Hbbt1 – Beta-globin, Mus musculus [A8DUK4]

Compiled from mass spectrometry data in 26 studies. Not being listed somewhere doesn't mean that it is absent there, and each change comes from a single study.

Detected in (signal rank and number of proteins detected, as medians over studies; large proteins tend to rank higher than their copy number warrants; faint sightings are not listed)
  adipose tissue; no. 1 of 6500 (1 study)
  pancreatic ductal adenocarcinoma xenograft (Homo sapiens with Mus musculus); no. 2 of 2800 (1 study)
  aorta; no. 4 of 2800 (2 studies, 2 to 6)
  thalamus; no. 52 of 8800 (1 study)
  posterior presomitic mesoderm; no. 82 of 7400 (1 study)
  anterior presomitic mesoderm; no. 110 of 7500 (1 study)
  somites; no. 130 of 7500 (1 study)
  medial prefrontal cortex; no. 84 of 2400 (1 study)
  seminal vesicle; no. 42 of 560 (1 study)
  tendon; no. 28 of 210 (1 study)
  blood progenitor cells; no. 510 of 8300 (1 study)
  efferent mesenteric lymph; no. 210 of 350 (1 study)
  embryo; no. 1200 of 5700 (1 study)
  cardiomyocytes; no. 500 of 910 (1 study)
  pulmonary artery smooth muscle cells; no. 1000 of 2200 (1 study)
  hepatoma cells; no. 2100 of 8600 (1 study)
  RAW264.7 cells; no. 1600 of 2800 (1 study)
  head; no. 2600 of 5800 (1 study)
  B cells; no. 3300 of 7500 (1 study)
  AML12 cells; no. 2400 of 3900 (2 studies, 2200 to 2500)
  ML-1 cells; no. 4500 of 7000 (1 study)

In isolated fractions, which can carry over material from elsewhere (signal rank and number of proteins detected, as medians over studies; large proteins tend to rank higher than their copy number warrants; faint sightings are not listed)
  blood plasma, depleted of abundant proteins; no. 9 of 87 (1 study)
  striatum, synaptosomes; no. 120 of 7800 (1 study)
  HEp3 xenograft tumor, extracellular matrix (Homo sapiens with Mus musculus); no. 48 of 180 (1 study)
  cerebral cortex, synaptic fraction; no. 170 of 1700 (1 study)

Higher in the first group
  splenic CD23+ B cells from mice, purified and stimulated in vitro | TLR9 ligand added vs none, in wild-type B cells stimulated with anti-IgM and anti-CD40 | 1.6-fold (n=4)
  splenic CD23+ B cells from mice, purified and stimulated in vitro | TLR9 ligand added vs none, in Rock1 knockout B cells stimulated with anti-IgM and anti-CD40 | 1.5-fold (n=4)

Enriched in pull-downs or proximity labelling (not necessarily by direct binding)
  immunoprecipitates from lysed sciatic dorsal root ganglia of adult mice | AMPK-alpha pull-down vs normal IgG pull-down, after sham injury | 2.5-fold (n=2)

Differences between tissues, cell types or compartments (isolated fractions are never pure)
  Mus musculus | kidney vs brain | 1.7-fold higher (n=2)
  Mus musculus | liver vs brain | 1.5-fold higher (n=2)